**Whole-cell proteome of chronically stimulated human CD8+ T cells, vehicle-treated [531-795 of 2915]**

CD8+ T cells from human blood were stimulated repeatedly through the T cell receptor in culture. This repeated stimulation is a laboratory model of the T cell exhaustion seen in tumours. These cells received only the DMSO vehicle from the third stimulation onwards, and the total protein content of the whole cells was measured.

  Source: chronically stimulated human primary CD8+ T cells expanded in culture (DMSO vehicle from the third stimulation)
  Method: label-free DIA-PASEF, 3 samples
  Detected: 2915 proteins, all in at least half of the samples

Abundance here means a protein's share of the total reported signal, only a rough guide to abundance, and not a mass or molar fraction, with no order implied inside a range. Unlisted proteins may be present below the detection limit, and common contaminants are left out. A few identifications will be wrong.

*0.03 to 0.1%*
{"gene": "AIFM1", "accession": "O95831", "name": "Apoptosis-inducing factor 1, mitochondrial"}
{"gene": "ARF5", "accession": "P84085", "name": "ADP-ribosylation factor 5"}
{"gene": "ARF6", "accession": "P62330", "name": "ADP-ribosylation factor 6"}
{"gene": "ARPC5", "accession": "O15511", "name": "Actin-related protein 2/3 complex subunit 5"}
{"gene": "CCAR2", "accession": "Q8N163", "name": "Cell cycle and apoptosis regulator protein 2"}
{"gene": "CD74", "accession": "P04233", "name": "HLA class II histocompatibility antigen gamma chain"}
{"gene": "CPNE3", "accession": "O75131", "name": "Copine-3"}
{"gene": "CTSD", "accession": "P07339", "name": "Cathepsin D"}
{"gene": "EIF5", "accession": "P55010", "name": "Eukaryotic translation initiation factor 5"}
{"gene": "EPRS1", "accession": "P07814", "name": "Bifunctional glutamate/proline--tRNA ligase"}
{"gene": "FUBP1", "accession": "Q96AE4", "name": "Far upstream element-binding protein 1"}
{"gene": "GLS", "accession": "O94925", "name": "Glutaminase kidney isoform, mitochondrial"}
{"gene": "H2BC26", "accession": "Q8N257", "name": "Histone H2B type 3-B"}
{"gene": "HMGB1", "accession": "P09429", "name": "High mobility group protein B1"}
{"gene": "HNRNPA0", "accession": "Q13151", "name": "Heterogeneous nuclear ribonucleoprotein A0"}
{"gene": "LSM3", "accession": "P62310", "name": "U6 snRNA-associated Sm-like protein LSm3"}
{"gene": "LSM4", "accession": "Q9Y4Z0", "name": "U6 snRNA-associated Sm-like protein LSm4"}
{"gene": "LUC7L2", "accession": "Q9Y383", "name": "Putative RNA-binding protein Luc7-like 2"}
{"gene": "NOP58", "accession": "Q9Y2X3", "name": "Nucleolar protein 58"}
{"gene": "NPEPPS", "accession": "P55786", "name": "Puromycin-sensitive aminopeptidase"}
{"gene": "NUDT21", "accession": "O43809", "name": "Cleavage and polyadenylation specificity factor subunit 5"}
{"gene": "NUP205", "accession": "Q92621", "name": "Nuclear pore complex protein Nup205"}
{"gene": "PFKL", "accession": "P17858", "name": "ATP-dependent 6-phosphofructokinase, liver type"}
{"gene": "PGLS", "accession": "O95336", "name": "6-phosphogluconolactonase"}
{"gene": "PPP1CA", "accession": "P62136", "name": "Serine/threonine-protein phosphatase PP1-alpha catalytic subunit"}
{"gene": "PRDX2", "accession": "P32119", "name": "Peroxiredoxin-2"}
{"gene": "PSMD12", "accession": "O00232", "name": "26S proteasome non-ATPase regulatory subunit 12"}
{"gene": "RAD23B", "accession": "P54727", "name": "UV excision repair protein RAD23 homolog B"}
{"gene": "SEC23B", "accession": "Q15437", "name": "Protein transport protein Sec23B"}
{"gene": "SERPINB6", "accession": "P35237", "name": "Serpin B6"}
{"gene": "SH3BGRL3", "accession": "Q9H299", "name": "SH3 domain-binding glutamic acid-rich-like protein 3"}
{"gene": "SNRNP70", "accession": "P08621", "name": "U1 small nuclear ribonucleoprotein 70 kDa"}
{"gene": "SP100", "accession": "P23497", "name": "Nuclear autoantigen Sp-100"}
{"gene": "SUB1", "accession": "P53999", "name": "Activated RNA polymerase II transcriptional coactivator p15"}
{"gene": "TMED10", "accession": "P49755", "name": "Transmembrane emp24 domain-containing protein 10"}
{"gene": "TOMM22", "accession": "Q9NS69", "name": "Mitochondrial import receptor subunit TOM22 homolog"}
{"gene": "TXNDC12", "accession": "O95881", "name": "Thioredoxin domain-containing protein 12"}
{"gene": "UBE2N", "accession": "P61088", "name": "Ubiquitin-conjugating enzyme E2 N"}
{"gene": "UQCR10", "accession": "Q9UDW1", "name": "Cytochrome b-c1 complex subunit 9"}
{"gene": "YBX1", "accession": "P67809", "name": "Y-box-binding protein 1"}

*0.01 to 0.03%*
{"gene": "AARS1", "accession": "P49588", "protein": "Alanine--tRNA ligase, cytoplasmic"}
{"gene": "ABHD10", "accession": "Q9NUJ1", "protein": "Palmitoyl-protein thioesterase ABHD10, mitochondrial"}
{"gene": "ACAT2", "accession": "Q9BWD1", "protein": "Acetyl-CoA acetyltransferase, cytosolic"}
{"gene": "ACTBL2", "accession": "Q562R1", "protein": "Beta-actin-like protein 2"}
{"gene": "ACTR1A", "accession": "P61163", "protein": "Alpha-centractin"}
{"gene": "ADK", "accession": "P55263", "protein": "Adenosine kinase"}
{"gene": "ADRM1", "accession": "Q16186", "protein": "Proteasomal ubiquitin receptor ADRM1"}
{"gene": "AGK", "accession": "Q53H12", "protein": "Acylglycerol kinase, mitochondrial"}
{"gene": "ALDH18A1", "accession": "P54886", "protein": "Delta-1-pyrroline-5-carboxylate synthase"}
{"gene": "ALDH9A1", "accession": "P49189", "protein": "4-trimethylaminobutyraldehyde dehydrogenase"}
{"gene": "ALOX5AP", "accession": "P20292", "protein": "Arachidonate 5-lipoxygenase-activating protein"}
{"gene": "ANP32E", "accession": "Q9BTT0", "protein": "Acidic leucine-rich nuclear phosphoprotein 32 family member E"}
{"gene": "AP2B1", "accession": "P63010", "protein": "AP-2 complex subunit beta"}
{"gene": "API5", "accession": "Q9BZZ5", "protein": "Apoptosis inhibitor 5"}
{"gene": "APOBEC3C", "accession": "Q9NRW3", "protein": "DNA dC->dU-editing enzyme APOBEC-3C"}
{"gene": "APOBEC3G", "accession": "Q9HC16", "protein": "DNA dC->dU-editing enzyme APOBEC-3G"}
{"gene": "ARL6IP1", "accession": "Q15041", "protein": "ADP-ribosylation factor-like protein 6-interacting protein 1"}
{"gene": "ARPC5L", "accession": "Q9BPX5", "protein": "Actin-related protein 2/3 complex subunit 5-like protein"}
{"gene": "ATP5F1D", "accession": "P30049", "protein": "ATP synthase F(1) complex subunit delta, mitochondrial"}
{"gene": "ATP5ME", "accession": "P56385", "protein": "ATP synthase F(0) complex subunit e, mitochondrial"}
{"gene": "BAG6", "accession": "P46379", "protein": "Large proline-rich protein BAG6"}
{"gene": "BCLAF1", "accession": "Q9NYF8", "protein": "Bcl-2-associated transcription factor 1"}
{"gene": "BDH1", "accession": "Q02338", "protein": "D-beta-hydroxybutyrate dehydrogenase, mitochondrial"}
{"gene": "BLVRA", "accession": "P53004", "protein": "Biliverdin reductase A"}
{"gene": "BUB3", "accession": "O43684", "protein": "Mitotic checkpoint protein BUB3"}
{"gene": "C11orf98", "accession": "E9PRG8", "protein": "Uncharacterized protein C11orf98"}
{"gene": "CAD", "accession": "P27708", "protein": "Multifunctional protein CAD"}
{"gene": "CAPG", "accession": "P40121", "protein": "Macrophage-capping protein"}
{"gene": "CAPRIN1", "accession": "Q14444", "protein": "Caprin-1"}
{"gene": "CAPZA2", "accession": "P47755", "protein": "F-actin-capping protein subunit alpha-2"}
{"gene": "CARS1", "accession": "P49589", "protein": "Cysteine--tRNA ligase, cytoplasmic"}
{"gene": "CBR1", "accession": "P16152", "protein": "Carbonyl reductase [NADPH] 1"}
{"gene": "CCZ1B/CCZ1", "accession": "P86790", "protein": "Vacuolar fusion protein CCZ1 homolog B"}
{"gene": "CD48", "accession": "P09326", "protein": "CD48 antigen"}
{"gene": "CD70", "accession": "P32970", "protein": "CD70 antigen"}
{"gene": "CD82", "accession": "P27701", "protein": "CD82 antigen"}
{"gene": "CD8A", "accession": "P01732", "protein": "T-cell surface glycoprotein CD8 alpha chain"}
{"gene": "CLNS1A", "accession": "P54105", "protein": "Methylosome subunit pICln"}
{"gene": "CLPP", "accession": "Q16740", "protein": "ATP-dependent Clp protease proteolytic subunit, mitochondrial"}
{"gene": "CMPK1", "accession": "P30085", "protein": "UMP-CMP kinase"}
{"gene": "CNPY2", "accession": "Q9Y2B0", "protein": "Protein canopy homolog 2"}
{"gene": "COPA", "accession": "P53621", "protein": "Coatomer subunit alpha"}
{"gene": "COPB1", "accession": "P53618", "protein": "Coatomer subunit beta"}
{"gene": "COPG1", "accession": "Q9Y678", "protein": "Coatomer subunit gamma-1"}
{"gene": "COPZ1", "accession": "P61923", "protein": "Coatomer subunit zeta-1"}
{"gene": "COX5A", "accession": "P20674", "protein": "Cytochrome c oxidase subunit 5A, mitochondrial"}
{"gene": "CPNE1", "accession": "Q99829", "protein": "Copine-1"}
{"gene": "CYC1", "accession": "P08574", "protein": "Cytochrome c1, heme protein, mitochondrial"}
{"gene": "CYRIB", "accession": "Q9NUQ9", "protein": "CYFIP-related Rac1 interactor B"}
{"gene": "DDX6", "accession": "P26196", "protein": "Probable ATP-dependent RNA helicase DDX6"}
{"gene": "DHFR", "accession": "P00374", "protein": "Dihydrofolate reductase"}
{"gene": "DLD", "accession": "P09622", "protein": "Dihydrolipoyl dehydrogenase, mitochondrial"}
{"gene": "DNAJA1", "accession": "P31689", "protein": "DnaJ homolog subfamily A member 1"}
{"gene": "DNAJB11", "accession": "Q9UBS4", "protein": "DnaJ homolog subfamily B member 11"}
{"gene": "DNM2", "accession": "P50570", "protein": "Dynamin-2"}
{"gene": "DPP3", "accession": "Q9NY33", "protein": "Dipeptidyl peptidase 3"}
{"gene": "ECHS1", "accession": "P30084", "protein": "Enoyl-CoA hydratase, mitochondrial"}
{"gene": "EEF1B2", "accession": "P24534", "protein": "Elongation factor 1-beta"}
{"gene": "EIF1AX", "accession": "P47813", "protein": "Eukaryotic translation initiation factor 1A, X-chromosomal"}
{"gene": "EIF2S2", "accession": "P20042", "protein": "Eukaryotic translation initiation factor 2 subunit 2"}
{"gene": "EIF2S3", "accession": "P41091", "protein": "Eukaryotic translation initiation factor 2 subunit 3"}
{"gene": "EIF3D", "accession": "O15371", "protein": "Eukaryotic translation initiation factor 3 subunit D"}
{"gene": "EIF3I", "accession": "Q13347", "protein": "Eukaryotic translation initiation factor 3 subunit I"}
{"gene": "EIF3L", "accession": "Q9Y262", "protein": "Eukaryotic translation initiation factor 3 subunit L"}
{"gene": "EIF4B", "accession": "P23588", "protein": "Eukaryotic translation initiation factor 4B"}
{"gene": "EIF4E", "accession": "P06730", "protein": "Eukaryotic translation initiation factor 4E"}
{"gene": "ENO2", "accession": "P09104", "protein": "Gamma-enolase"}
{"gene": "ERAP1", "accession": "Q9NZ08", "protein": "Endoplasmic reticulum aminopeptidase 1"}
{"gene": "ESD", "accession": "P10768", "protein": "S-formylglutathione hydrolase"}
{"gene": "ETFB", "accession": "P38117", "protein": "Electron transfer flavoprotein subunit beta"}
{"gene": "EZR", "accession": "P15311", "protein": "Ezrin"}
{"gene": "FAH", "accession": "P16930", "protein": "Fumarylacetoacetase"}
{"gene": "FIP1L1", "accession": "Q6UN15", "protein": "Pre-mRNA 3'-end-processing factor FIP1"}
{"gene": "FKBP2", "accession": "P26885", "protein": "Peptidyl-prolyl cis-trans isomerase FKBP2"}
{"gene": "GALM", "accession": "Q96C23", "protein": "Galactose mutarotase"}
{"gene": "GBP1", "accession": "P32455", "protein": "Guanylate-binding protein 1"}
{"gene": "GDI1", "accession": "P31150", "protein": "Rab GDP dissociation inhibitor alpha"}
{"gene": "GET3", "accession": "O43681", "protein": "ATPase GET3"}
{"gene": "GIMAP4", "accession": "Q9NUV9", "protein": "GTPase IMAP family member 4"}
{"gene": "GLRX3", "accession": "O76003", "protein": "Glutaredoxin-3"}
{"gene": "GMPPB", "accession": "Q9Y5P6", "protein": "Mannose-1-phosphate guanylyltransferase catalytic subunit beta"}
{"gene": "GNB1", "accession": "P62873", "protein": "Guanine nucleotide-binding protein G(I)/G(S)/G(T) subunit beta-1"}
{"gene": "GNG2", "accession": "P59768", "protein": "Guanine nucleotide-binding protein G(I)/G(S)/G(O) subunit gamma-2"}
{"gene": "GORASP2", "accession": "Q9H8Y8", "protein": "Golgi reassembly-stacking protein 2"}
{"gene": "GSPT1", "accession": "P15170", "protein": "Eukaryotic peptide chain release factor GTP-binding subunit ERF3A"}
{"gene": "GZMA", "accession": "P12544", "protein": "Granzyme A"}
{"gene": "H1-5", "accession": "P16401", "protein": "Histone H1.5"}
{"gene": "H2AC21", "accession": "Q8IUE6", "protein": "Histone H2A type 2-B"}
{"gene": "H2AZ1/H2AZ2", "accession": "P0C0S5", "protein": "Histone H2A.Z"}
{"gene": "HADHA", "accession": "P40939", "protein": "Trifunctional enzyme subunit alpha, mitochondrial"}
{"gene": "HCLS1", "accession": "P14317", "protein": "Hematopoietic lineage cell-specific protein"}
{"gene": "HDAC1", "accession": "Q13547", "protein": "Histone deacetylase 1"}
{"gene": "HEXB", "accession": "P07686", "protein": "Beta-hexosaminidase subunit beta"}
{"gene": "HNRNPDL", "accession": "O14979", "protein": "Heterogeneous nuclear ribonucleoprotein D-like"}
{"gene": "HNRNPR", "accession": "O43390", "protein": "Heterogeneous nuclear ribonucleoprotein R"}
{"gene": "HNRNPUL1", "accession": "Q9BUJ2", "protein": "Heterogeneous nuclear ribonucleoprotein U-like protein 1"}
{"gene": "HNRNPUL2", "accession": "Q1KMD3", "protein": "Heterogeneous nuclear ribonucleoprotein U-like protein 2"}
{"gene": "IDH3A", "accession": "P50213", "protein": "Isocitrate dehydrogenase [NAD] subunit alpha, mitochondrial"}
{"gene": "IER3IP1", "accession": "Q9Y5U9", "protein": "Immediate early response 3-interacting protein 1"}
{"gene": "IFI35", "accession": "P80217", "protein": "Interferon-induced 35 kDa protein"}
{"gene": "IPO7", "accession": "O95373", "protein": "Importin-7"}
{"gene": "ISG15", "accession": "P05161", "protein": "Ubiquitin-like protein ISG15"}
{"gene": "ITGAL", "accession": "P20701", "protein": "Integrin alpha-L"}
{"gene": "LASP1", "accession": "Q14847", "protein": "LIM and SH3 domain protein 1"}
{"gene": "LETM1", "accession": "O95202", "protein": "Mitochondrial proton/calcium exchanger protein"}
{"gene": "LMAN2", "accession": "Q12907", "protein": "Vesicular integral-membrane protein VIP36"}
{"gene": "LRRC59", "accession": "Q96AG4", "protein": "Leucine-rich repeat-containing protein 59"}
{"gene": "LRRFIP1", "accession": "Q32MZ4", "protein": "Leucine-rich repeat flightless-interacting protein 1"}
{"gene": "LTA4H", "accession": "P09960", "protein": "Leukotriene A-4 hydrolase"}
{"gene": "MAP4", "accession": "P27816", "protein": "Microtubule-associated protein 4"}
{"gene": "MAPK14", "accession": "Q16539", "protein": "Mitogen-activated protein kinase 14"}
{"gene": "MPDU1", "accession": "O75352", "protein": "Mannose-P-dolichol utilization defect 1 protein"}
{"gene": "MRTO4", "accession": "Q9UKD2", "protein": "mRNA turnover protein 4 homolog"}
{"gene": "MTCH2", "accession": "Q9Y6C9", "protein": "Mitochondrial carrier homolog 2"}
{"gene": "MTHFD2", "accession": "P13995", "protein": "Bifunctional methylenetetrahydrofolate dehydrogenase/cyclohydrolase, mitochondrial"}
{"gene": "NAP1L4", "accession": "Q99733", "protein": "Nucleosome assembly protein 1-like 4"}
{"gene": "NAT10", "accession": "Q9H0A0", "protein": "RNA cytidine acetyltransferase"}
{"gene": "NDUFA13", "accession": "Q9P0J0", "protein": "NADH dehydrogenase [ubiquinone] 1 alpha subcomplex subunit 13"}
{"gene": "NDUFAB1", "accession": "O14561", "protein": "Acyl carrier protein, mitochondrial"}
{"gene": "NOP2", "accession": "P46087", "protein": "28S rRNA (cytosine(4447)-C(5))-methyltransferase"}
{"gene": "NSDHL", "accession": "Q15738", "protein": "Sterol-4-alpha-carboxylate 3-dehydrogenase, decarboxylating"}
{"gene": "NUP93", "accession": "Q8N1F7", "protein": "Nuclear pore complex protein Nup93"}
{"gene": "OAS2", "accession": "P29728", "protein": "2'-5'-oligoadenylate synthase 2"}
{"gene": "OCIAD1", "accession": "Q9NX40", "protein": "OCIA domain-containing protein 1"}
{"gene": "OGA", "accession": "O60502", "protein": "Protein O-GlcNAcase"}
{"gene": "OGDH", "accession": "Q02218", "protein": "2-oxoglutarate dehydrogenase complex component E1"}
{"gene": "OTUB1", "accession": "Q96FW1", "protein": "Ubiquitin thioesterase OTUB1"}
{"gene": "OXSR1", "accession": "O95747", "protein": "Serine/threonine-protein kinase OSR1"}
{"gene": "PABPC4", "accession": "Q13310", "protein": "Polyadenylate-binding protein 4"}
{"gene": "PABPN1", "accession": "Q86U42", "protein": "Polyadenylate-binding protein 2"}
{"gene": "PAFAH1B1", "accession": "P43034", "protein": "Platelet-activating factor acetylhydrolase IB subunit beta"}
{"gene": "PAK2", "accession": "Q13177", "protein": "Serine/threonine-protein kinase PAK 2"}
{"gene": "PBDC1", "accession": "Q9BVG4", "protein": "Protein PBDC1"}
{"gene": "PDCD6IP", "accession": "Q8WUM4", "protein": "Programmed cell death 6-interacting protein"}
{"gene": "PELP1", "accession": "Q8IZL8", "protein": "Proline-, glutamic acid- and leucine-rich protein 1"}
{"gene": "PFAS", "accession": "O15067", "protein": "Phosphoribosylformylglycinamidine synthase"}
{"gene": "PMPCA", "accession": "Q10713", "protein": "Mitochondrial-processing peptidase subunit alpha"}
{"gene": "PPME1", "accession": "Q9Y570", "protein": "Protein phosphatase methylesterase 1"}
{"gene": "PPP1R7", "accession": "Q15435", "protein": "Protein phosphatase 1 regulatory subunit 7"}
{"gene": "PRDX5", "accession": "P30044", "protein": "Peroxiredoxin-5, mitochondrial"}
{"gene": "PRKCB", "accession": "P05771", "protein": "Protein kinase C beta type"}
{"gene": "PRKDC", "accession": "P78527", "protein": "DNA-dependent protein kinase catalytic subunit"}
{"gene": "PRMT5", "accession": "O14744", "protein": "Protein arginine N-methyltransferase 5"}
{"gene": "PRPF8", "accession": "Q6P2Q9", "protein": "Pre-mRNA-processing-splicing factor 8"}
{"gene": "PSMB10", "accession": "P40306", "protein": "Proteasome subunit beta type-10"}
{"gene": "PSMB4", "accession": "P28070", "protein": "Proteasome subunit beta type-4"}
{"gene": "PSMC1", "accession": "P62191", "protein": "26S proteasome regulatory subunit 4"}
{"gene": "PSMC4", "accession": "P43686", "protein": "26S proteasome regulatory subunit 6B"}
{"gene": "PSMC6", "accession": "P62333", "protein": "26S proteasome regulatory subunit 10B"}
{"gene": "PSMD1", "accession": "Q99460", "protein": "26S proteasome non-ATPase regulatory subunit 1"}
{"gene": "PSMD11", "accession": "O00231", "protein": "26S proteasome non-ATPase regulatory subunit 11"}
{"gene": "PSMD13", "accession": "Q9UNM6", "protein": "26S proteasome non-ATPase regulatory subunit 13"}
{"gene": "PSMD2", "accession": "Q13200", "protein": "26S proteasome non-ATPase regulatory subunit 2"}
{"gene": "PSMD8", "accession": "P48556", "protein": "26S proteasome non-ATPase regulatory subunit 8"}
{"gene": "PSPH", "accession": "P78330", "protein": "Phosphoserine phosphatase"}
{"gene": "PTPA", "accession": "Q15257", "protein": "Serine/threonine-protein phosphatase 2A activator"}
{"gene": "PTPN1", "accession": "P18031", "protein": "Tyrosine-protein phosphatase non-receptor type 1"}
{"gene": "PTPN7", "accession": "P35236", "protein": "Tyrosine-protein phosphatase non-receptor type 7"}
{"gene": "PYCR2", "accession": "Q96C36", "protein": "Pyrroline-5-carboxylate reductase 2"}
{"gene": "PYGB", "accession": "P11216", "protein": "Glycogen phosphorylase, brain form"}
{"gene": "RAB21", "accession": "Q9UL25", "protein": "Ras-related protein Rab-21"}
{"gene": "RAB35", "accession": "Q15286", "protein": "Ras-related protein Rab-35"}
{"gene": "RANGAP1", "accession": "P46060", "protein": "Ran GTPase-activating protein 1"}
{"gene": "RBM12", "accession": "Q9NTZ6", "protein": "RNA-binding protein 12"}
{"gene": "RBM3", "accession": "P98179", "protein": "RNA-binding protein 3"}
{"gene": "RBM39", "accession": "Q14498", "protein": "RNA-binding protein 39"}
{"gene": "RBMX", "accession": "P38159", "protein": "RNA-binding motif protein, X chromosome"}
{"gene": "RER1", "accession": "O15258", "protein": "Protein RER1"}
{"gene": "RPL21", "accession": "P46778", "protein": "Large ribosomal subunit protein eL21"}
{"gene": "RPL37A", "accession": "P61513", "protein": "Large ribosomal subunit protein eL43"}
{"gene": "RPL38", "accession": "P63173", "protein": "Large ribosomal subunit protein eL38"}
{"gene": "RPS15", "accession": "P62841", "protein": "Small ribosomal subunit protein uS19"}
{"gene": "RTCB", "accession": "Q9Y3I0", "protein": "RNA-splicing ligase RtcB homolog"}
{"gene": "S100A4", "accession": "P26447", "protein": "Protein S100-A4"}
{"gene": "S100A8", "accession": "P05109", "protein": "Protein S100-A8"}
{"gene": "SART3", "accession": "Q15020", "protein": "Spliceosome associated factor 3, U4/U6 recycling protein"}
{"gene": "SCFD1", "accession": "Q8WVM8", "protein": "Sec1 family domain-containing protein 1"}
{"gene": "SDHB", "accession": "P21912", "protein": "Succinate dehydrogenase [ubiquinone] iron-sulfur subunit, mitochondrial"}
{"gene": "SEC22B", "accession": "O75396", "protein": "Vesicle-trafficking protein SEC22b"}
{"gene": "SERPINB9", "accession": "P50453", "protein": "Serpin B9"}
{"gene": "SF1", "accession": "Q15637", "protein": "Splicing factor 1"}
{"gene": "SF3A3", "accession": "Q12874", "protein": "Splicing factor 3A subunit 3"}
{"gene": "SLC25A11", "accession": "Q02978", "protein": "Mitochondrial 2-oxoglutarate/malate carrier protein"}
{"gene": "SLC7A1", "accession": "P30825", "protein": "High affinity cationic amino acid transporter 1"}
{"gene": "SNRNP200", "accession": "O75643", "protein": "U5 small nuclear ribonucleoprotein 200 kDa helicase"}
{"gene": "SNRPB2", "accession": "P08579", "protein": "U2 small nuclear ribonucleoprotein B''"}
{"gene": "SPCS2", "accession": "Q15005", "protein": "Signal peptidase complex subunit 2"}
{"gene": "SRSF5", "accession": "Q13243", "protein": "Serine/arginine-rich splicing factor 5"}
{"gene": "SSBP1", "accession": "Q04837", "protein": "Single-stranded DNA-binding protein, mitochondrial"}
{"gene": "SSR1", "accession": "P43307", "protein": "Translocon-associated protein subunit alpha"}
{"gene": "SSR4", "accession": "P51571", "protein": "Translocon-associated protein subunit delta"}
{"gene": "ST13", "accession": "P50502", "protein": "Hsc70-interacting protein"}
{"gene": "STAT3", "accession": "P40763", "protein": "Signal transducer and activator of transcription 3"}
{"gene": "STAT5A", "accession": "P42229", "protein": "Signal transducer and activator of transcription 5A"}
{"gene": "STK26", "accession": "Q9P289", "protein": "Serine/threonine-protein kinase 26"}
{"gene": "STRAP", "accession": "Q9Y3F4", "protein": "Serine-threonine kinase receptor-associated protein"}
{"gene": "STT3A", "accession": "P46977", "protein": "Dolichyl-diphosphooligosaccharide--protein glycosyltransferase subunit STT3A"}
{"gene": "SUCLA2", "accession": "Q9P2R7", "protein": "Succinate--CoA ligase [ADP-forming] subunit beta, mitochondrial"}
{"gene": "SUCLG1", "accession": "P53597", "protein": "Succinate--CoA ligase [ADP/GDP-forming] subunit alpha, mitochondrial"}
{"gene": "TAP2", "accession": "Q03519", "protein": "Antigen peptide transporter 2"}
{"gene": "THOP1", "accession": "P52888", "protein": "Thimet oligopeptidase"}
{"gene": "TIMM44", "accession": "O43615", "protein": "Mitochondrial import inner membrane translocase subunit TIM44"}
{"gene": "TMEM109", "accession": "Q9BVC6", "protein": "Voltage-gated monoatomic cation channel TMEM109"}
{"gene": "TMEM167A", "accession": "Q8TBQ9", "protein": "Protein kish-A"}
{"gene": "TMEM33", "accession": "P57088", "protein": "Transmembrane protein 33"}
{"gene": "TMX1", "accession": "Q9H3N1", "protein": "Thioredoxin-related transmembrane protein 1"}
{"gene": "TNFAIP8", "accession": "O95379", "protein": "Tumor necrosis factor alpha-induced protein 8"}
{"gene": "TNPO1", "accession": "Q92973", "protein": "Transportin-1"}
{"gene": "TPP2", "accession": "P29144", "protein": "Tripeptidyl-peptidase 2"}
{"gene": "TSN", "accession": "Q15631", "protein": "Translin"}
{"gene": "U2AF1", "accession": "Q01081", "protein": "Splicing factor U2AF 35 kDa subunit"}
{"gene": "U2AF2", "accession": "P26368", "protein": "Splicing factor U2AF 65 kDa subunit"}
{"gene": "U2SURP", "accession": "O15042", "protein": "U2 snRNP-associated SURP motif-containing protein"}
{"gene": "UBA2", "accession": "Q9UBT2", "protein": "SUMO-activating enzyme subunit 2"}
{"gene": "UBE2M", "accession": "P61081", "protein": "NEDD8-conjugating enzyme Ubc12"}
{"gene": "UQCRC1", "accession": "P31930", "protein": "Cytochrome b-c1 complex subunit 1, mitochondrial"}
{"gene": "UQCRC2", "accession": "P22695", "protein": "Cytochrome b-c1 complex subunit 2, mitochondrial"}
{"gene": "USP5", "accession": "P45974", "protein": "Ubiquitin carboxyl-terminal hydrolase 5"}
{"gene": "USP7", "accession": "Q93009", "protein": "Ubiquitin carboxyl-terminal hydrolase 7"}
{"gene": "VPS4B", "accession": "O75351", "protein": "Vacuolar protein sorting-associated protein 4B"}
{"gene": "XPO1", "accession": "O14980", "protein": "Exportin-1"}
{"gene": "XRCC6", "accession": "P12956", "protein": "X-ray repair cross-complementing protein 6"}
{"gene": "XRN2", "accession": "Q9H0D6", "protein": "5'-3' exoribonuclease 2"}
{"gene": "YWHAH", "accession": "Q04917", "protein": "14-3-3 protein eta"}
{"gene": "ZAP70", "accession": "P43403", "protein": "Tyrosine-protein kinase ZAP-70"}